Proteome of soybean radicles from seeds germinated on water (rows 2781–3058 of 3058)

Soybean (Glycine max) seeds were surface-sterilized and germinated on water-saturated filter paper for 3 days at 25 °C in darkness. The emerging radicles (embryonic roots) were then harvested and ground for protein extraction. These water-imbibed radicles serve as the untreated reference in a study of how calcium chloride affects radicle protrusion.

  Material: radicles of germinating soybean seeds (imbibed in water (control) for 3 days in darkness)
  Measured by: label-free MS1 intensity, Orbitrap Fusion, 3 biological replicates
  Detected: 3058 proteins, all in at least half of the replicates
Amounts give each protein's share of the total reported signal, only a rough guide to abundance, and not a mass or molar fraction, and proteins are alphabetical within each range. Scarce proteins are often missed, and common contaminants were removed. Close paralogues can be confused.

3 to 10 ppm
  Carboxyl transferase alpha subunit (accA-3)
  Succinate-semialdehyde dehydrogenase (ALDH5F1)
  HMG I/Y like protein (AT-1SNBP)
  RRM domain-containing protein (C6SV67)
  Ras-related protein Rab11A (C6T5E7)
  Vacuolar protein sorting-associated protein 28 homolog (C6TBD2)
  Uncharacterized protein (C6TDU7)
  Selenoprotein H (C6TFH7)
  Peroxidase (C6TH58)
  mannose-1-phosphate guanylyltransferase (C6TH97)
  Uncharacterized protein (C6TK45)
  Isopropylmalate dehydrogenase-like domain-containing protein (C6TLS1)
  Uncharacterized protein (C6TM96)
  Peptidylprolyl isomerase (CYP19)
  Diaminopimelate decarboxylase (D2DKE7)
  Cyanobacterial aminoacyl-tRNA synthetase CAAD domain-containing protein (GLYMA_01G024600)
  ATP citrate synthase (GLYMA_01G028900)
  NADH dehydrogenase [ubiquinone] 1 alpha subcomplex subunit 12 (GLYMA_01G228400)
  V-type proton ATPase subunit H (GLYMA_02G059800)
  EF-hand domain-containing protein (GLYMA_02G311300)
  Cystathionine beta-lyase, chloroplastic (GLYMA_03G129700)
  Peptidyl-prolyl cis-trans isomerase (GLYMA_03G198200)
  Plasma membrane ATPase (GLYMA_04G174800)
  TOG domain-containing protein (GLYMA_05G156900)
  Xaa-Pro dipeptidase (GLYMA_05G222900)
  DUF1421 domain-containing protein (GLYMA_06G292800)
  Terpene cyclase/mutase family member (GLYMA_07G001300)
  DNA/RNA-binding protein Alba-like domain-containing protein (GLYMA_07G031600)
  Uncharacterized protein (GLYMA_07G225500)
  Beta-galactosidase (GLYMA_08G111000)
  Translation machinery associated TMA7 (GLYMA_08G206000)
  Transmembrane 9 superfamily member (GLYMA_09G169400)
  non-specific serine/threonine protein kinase (GLYMA_09G273300)
  PH domain-containing protein (GLYMA_11G039900)
  phosphoenolpyruvate carboxylase (GLYMA_12G161300)
  Stromal 70 kDa heat shock-related protein, chloroplastic (GLYMA_12G166200)
  inorganic diphosphatase (GLYMA_13G132400)
  Phospho-2-dehydro-3-deoxyheptonate aldolase (GLYMA_14G176600)
  Nascent polypeptide-associated complex subunit alpha-like UBA domain-containing protein (GLYMA_15G139900)
  Uncharacterized protein (GLYMA_16G217300)
  Gibberellin-regulated protein 31 (GLYMA_18G132100)
  Uncharacterized protein (GLYMA_18G296500)
  Cysteine synthase (GLYMA_19G242300)
  Pyruvate kinase (GLYMA_20G024800)
  NADH dehydrogenase [ubiquinone] 1 alpha subcomplex subunit 13 (GLYMA_20G079400)
  GTPase (gmr2)
  DUF4005 domain-containing protein (IQD58)
  Late-embryogenesis abundant protein 2 (LEA-2)
  50S ribosomal protein L17 (LOC100305861)
  PHD finger-like domain-containing protein 5B (LOC100305969)
  ATP synthase subunit epsilon, mitochondrial (LOC100306025)
  Large ribosomal subunit protein eL14 domain-containing protein (LOC100306120)
  U6 snRNA-associated Sm-like protein LSm1 (LOC100306352)
  CHCH domain-containing protein (LOC100499791)
  t-SNARE coiled-coil homology domain-containing protein (LOC100500028)
  Mitochondrial import inner membrane translocase subunit (LOC100500530)
  Nascent polypeptide-associated complex subunit beta (LOC100500678)
  Coatomer subunit zeta (LOC100527022)
  60S ribosome subunit biogenesis protein NIP7 homolog (LOC100527285)
  Uncharacterized protein (LOC100527544)
  Cytochrome b-c1 complex subunit 7 (LOC100527652)
  Methyltransferase PMT26 (LOC100775179)
  Serine/threonine-protein phosphatase (LOC100775812)
  ornithine carbamoyltransferase (LOC100775828)
  Acyl-CoA-binding domain-containing protein (LOC100775953)
  GBF-interacting protein 1 N-terminal domain-containing protein (LOC100776017)
  Aspartyl aminopeptidase (LOC100776903)
  adenine phosphoribosyltransferase (LOC100777103)
  Mitochondrial import inner membrane translocase subunit TIM23 (LOC100777112)
  Dynein light chain (LOC100777142)
  Protein-lysine N-methyltransferase GLYMA_02G090500 (LOC100777536)
  Spermatogenesis-associated protein 20-like TRX domain-containing protein (LOC100777751)
  BolA-like protein (LOC100778528)
  Ricin B lectin domain-containing protein (LOC100780015)
  STI1 domain-containing protein (LOC100780296)
  Arf-GAP domain-containing protein (LOC100780452)
  dolichyl-diphosphooligosaccharide--protein glycotransferase (LOC100780916)
  DUF3456 domain-containing protein (LOC100781382)
  Transmembrane 9 superfamily member (LOC100781403)
  SNU114 homolog (LOC100783191)
  Ubiquitin-like domain-containing protein (LOC100783611)
  X8 domain-containing protein (LOC100784427)
  Nop domain-containing protein (LOC100784721)
  Peptidase A1 domain-containing protein (LOC100784849)
  Uncharacterized protein (LOC100786439)
  Cellulose synthase-like protein D3 (LOC100786644)
  BAG domain-containing protein (LOC100786683)
  Core Histone H2A/H2B/H3 domain-containing protein (LOC100786873)
  Ubiquitin carboxyl-terminal hydrolase (LOC100787481)
  RNA helicase (LOC100787545)
  RRM domain-containing protein (LOC100787572)
  SUI1 domain-containing protein (LOC100787664)
  K Homology domain-containing protein (LOC100787863)
  AAA+ ATPase domain-containing protein (LOC100788478)
  Uncharacterized protein (LOC100788576)
  Protein disulfide-isomerase (LOC100788702)
  Asparagine synthetase [glutamine-hydrolyzing] (LOC100788806)
  Proteasome assembly chaperone 1 (LOC100789132)
  Uncharacterized protein (LOC100789793)
  Arf-GAP domain-containing protein (LOC100789796)
  Eukaryotic translation initiation factor 4G (LOC100790680)
  26S proteasome non-ATPase regulatory subunit 4 homolog (LOC100791370)
  Vesicle-fusing ATPase (LOC100791614)
  THO1-MOS11 C-terminal domain-containing protein (LOC100791970)
  Ubiquitin-like domain-containing protein (LOC100792206)
  Uncharacterized protein (LOC100792355)
  fructokinase (LOC100792618)
  Glutamate dehydrogenase (LOC100793231)
  NADH:ubiquinone reductase (non-electrogenic) (LOC100793566)
  D-3-phosphoglycerate dehydrogenase (LOC100793819)
  Oxysterol-binding protein (LOC100794335)
  Transmembrane protein 33 homolog (LOC100794639)
  SEC1 family transport protein SLY1 (LOC100795213)
  RRM domain-containing protein (LOC100795336)
  Actin-related protein 4 (LOC100795390)
  Galactokinase (LOC100796793)
  SAC domain-containing protein (LOC100796999)
  X8 domain-containing protein (LOC100797001)
  Ras-related protein RABA2a (LOC100797258)
  RanBD1 domain-containing protein (LOC100797325)
  K Homology domain-containing protein (LOC100797476)
  RRM domain-containing protein (LOC100797778)
  SHSP domain-containing protein (LOC100798019)
  5'-deoxynucleotidase (LOC100798792)
  non-specific serine/threonine protein kinase (LOC100799260)
  Uncharacterized protein (LOC100799609)
  RNA helicase (LOC100800020)
  Isopropylmalate dehydrogenase-like domain-containing protein (LOC100800050)
  COP9 signalosome complex subunit 3 (LOC100800241)
  Haloacid dehalogenase-like hydrolase domain-containing protein 3 (LOC100800884)
  Saccharopine dehydrogenase NADP binding domain-containing protein (LOC100801925)
  Clp R domain-containing protein (LOC100802336)
  Calreticulin (LOC100802428)
  RNA helicase (LOC100802553)
  GrpE protein homolog (LOC100803396)
  C3H1-type domain-containing protein (LOC100803981)
  Endoglucanase (LOC100804055)
  TPX2 C-terminal domain-containing protein (LOC100804644)
  Acetyl-CoA C-acetyltransferase (LOC100804647)
  Methylcrotonoyl-CoA carboxylase subunit alpha, mitochondrial (LOC100804850)
  Uncharacterized protein (LOC100804886)
  Coatomer subunit alpha (LOC100805072)
  Plasma membrane ATPase (LOC100805218)
  Carboxypeptidase (LOC100805730)
  Carbamoyl phosphate synthase small chain, chloroplastic (LOC100806168)
  isoamylase (LOC100806342)
  Malonyl-CoA:ACP transacylase (MAT) domain-containing protein (LOC100806812)
  Plastid lipid-associated protein/fibrillin conserved domain-containing protein (LOC100806895)
  Beta-glucosidase (LOC100807128)
  GBF-interacting protein 1 N-terminal domain-containing protein (LOC100807606)
  RRM domain-containing protein (LOC100807693)
  aminocyclopropanecarboxylate oxidase (LOC100808025)
  Protein FATTY ACID EXPORT 3, chloroplastic (LOC100808188)
  PH domain-containing protein (LOC100809275)
  SMP domain-containing protein (LOC100809281)
  Histidine--tRNA ligase, cytoplasmic (LOC100809535)
  UspA domain-containing protein (LOC100810053)
  NAD(P)-binding domain-containing protein (LOC100810341)
  SH3 domain-containing protein (LOC100810746)
  Kinesin-like protein (LOC100810966)
  3-phosphoshikimate 1-carboxyvinyltransferase (LOC100811089)
  RanBP2-type domain-containing protein (LOC100811107)
  Uncharacterized protein (LOC100811246)
  Peroxidase (LOC100811396)
  PI31 proteasome regulator N-terminal domain-containing protein (LOC100811536)
  Uncharacterized protein (LOC100811622)
  RRM domain-containing protein (LOC100811977)
  Triosephosphate isomerase, chloroplastic (LOC100812398)
  TFIIS N-terminal domain-containing protein (LOC100812819)
  SUN domain-containing protein (LOC100813866)
  Uncharacterized protein (LOC100813882)
  Osmotin-like protein (LOC100814312)
  Glycine cleavage system P protein (LOC100814366)
  Lipoxygenase (LOC100814410)
  Uncharacterized protein (LOC100815100)
  Uncharacterized protein (LOC100815134)
  Exosome complex exonuclease RRP46 homolog (LOC100815140)
  Non-specific lipid-transfer protein (LOC100815185)
  Subtilisin-like protease (LOC100815413)
  MI domain-containing protein (LOC100816500)
  NAD-dependent epimerase/dehydratase domain-containing protein (LOC100816616)
  non-specific serine/threonine protein kinase (LOC100817460)
  C2H2-type domain-containing protein (LOC100817569)
  YTH domain-containing family protein (LOC100818027)
  Early nodulin 8 (LOC100818460)
  C3H1-type domain-containing protein (LOC100818781)
  Uncharacterized protein (LOC100819290)
  Phosphomannomutase (LOC100819768)
  26S proteasome regulatory subunit 6B homolog (LOC100819819)
  Matrin-type domain-containing protein (LOC100820038)
  26S proteasome regulatory subunit 6B homolog (LOC100820353)
  Uncharacterized protein (LOC100820541)
  Uncharacterized protein (LOC102665439)
  Endoglucanase (LOC732598)
  Lipoxygenase (LOX10)
  Bowman-Birk proteinase inhibitor (Q9SBA9)
  Chilling-induced protein (SCHI)
  V-type proton ATPase subunit a (WBb225L1.8)

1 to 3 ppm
  Coiled-coil domain-containing protein 12 (C6SY40)
  glutathione transferase (C6T2R8)
  Nucleoside phosphorylase domain-containing protein (C6TG85)
  OTU domain-containing protein (GLYMA_03G210300)
  Cysteine synthase (GLYMA_07G206800)
  dihydropyrimidinase (GLYMA_08G177500)
  Uncharacterized protein (GLYMA_10G290000)
  Peptidyl-prolyl cis-trans isomerase (GLYMA_10G298200)
  (S)-hydroxynitrile lyase (GLYMA_11G059600)
  Conserved oligomeric Golgi complex subunit 6 (GLYMA_11G090100)
  NAD-dependent epimerase/dehydratase domain-containing protein (GLYMA_12G019800)
  Peroxidase (GLYMA_15G163500)
  Uncharacterized protein (GLYMA_18G072400)
  Ras-related protein RABA5d-like (GLYMA_18G300600)
  RRM domain-containing protein (GLYMA_20G198900)
  Pyrrolidone-carboxylate peptidase (LOC100305735)
  Proteasome subunit beta (LOC100306158)
  RanBP2-type domain-containing protein (LOC100499847)
  Ribosomal protein L19 (LOC100499883)
  4-hydroxy-4-methyl-2-oxoglutarate aldolase (LOC100500019)
  Subtilisin-like protease SBT2.6 (LOC100776104)
  SUI1 domain-containing protein (LOC100776835)
  UBX domain-containing protein (LOC100777000)
  Uncharacterized protein (LOC100777567)
  AIG1-type G domain-containing protein (LOC100777600)
  ubiquitinyl hydrolase 1 (LOC100778442)
  Phosphatidylinositol-3,4,5-trisphosphate 3-phosphatase (LOC100784003)
  galactinol--sucrose galactosyltransferase (LOC100785582)
  TPX2 C-terminal domain-containing protein (LOC100788524)
  SEC7 domain-containing protein (LOC100789988)
  Cell division cycle 5-like protein (LOC100790369)
  RRM domain-containing protein (LOC100791570)
  Mitochondrial carnitine/acylcarnitine carrier-like protein (LOC100791908)
  Expansin (LOC100792023)
  Uncharacterized protein (LOC100793322)
  J domain-containing protein (LOC100793418)
  Protein MOR1 (LOC100795622)
  Uncharacterized protein (LOC100796870)
  Sucrose-phosphate synthase (LOC100798787)
  Malic enzyme (LOC100800844)
  GYF domain-containing protein (LOC100803441)
  Band 7 domain-containing protein (LOC100804986)
  FKBP12-interacting protein of 37 kDa (LOC100805415)
  Uncharacterized protein (LOC100806808)
  Uncharacterized protein (LOC100809101)
  tRNA-binding domain-containing protein (LOC100809851)
  4-coumarate--CoA ligase-like 5 (LOC100811344)
  Actin (LOC100811630)
  spermidine synthase (LOC100812978)
  beta-ketoacyl-[acyl-carrier-protein] synthase III (LOC100813007)
  MBD domain-containing protein (LOC100813840)
  Multiple inositol polyphosphate phosphatase 1 (LOC100815749)
  NADPH--cytochrome P450 reductase (LOC100815844)
  Uncharacterized protein (LOC100816795)
  Pyruvate kinase (LOC100818193)
  RRM domain-containing protein (LOC100818300)
  Mitochondrial proton/calcium exchanger protein (LOC100818667)
  RuBisCO large subunit-binding protein subunit beta, chloroplastic (LOC100819369)
  HTH La-type RNA-binding domain-containing protein (LOC100819612)
  BED-type domain-containing protein (LOC106796714)
  Maturation-associated protein (MAT9)

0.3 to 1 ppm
  Uncharacterized protein (C6TB96)
  Nicalin (GLYMA_12G091700)
  protein-serine/threonine phosphatase (GLYMA_12G226100)
  Uncharacterized protein (GLYMA_13G269000)
  Uncharacterized protein (GLYMA_18G157800)
  Tubulin-specific chaperone A (LOC100527822)
  Uncharacterized protein (LOC100776079)
  Uncharacterized protein (LOC100777228)
  Uncharacterized protein (LOC100780706)
  Dihydrolipoamide acetyltransferase component of pyruvate dehydrogenase complex (LOC100780758)
  DUF7894 domain-containing protein (LOC100781998)
  G3BP-like protein (LOC100787900)
  Protein ROOT HAIR DEFECTIVE 3 homolog (LOC100791046)
  NAD-dependent epimerase/dehydratase domain-containing protein (LOC100794772)
  dihydrolipoyl dehydrogenase (LOC100803176)
  Pyruvate kinase (LOC100807864)
  Methyltransferase (LOC100811384)
  Small ribosomal subunit protein uS15c (LOC100820600)

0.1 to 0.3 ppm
  DEX1 C-terminal domain-containing protein (LOC100805038)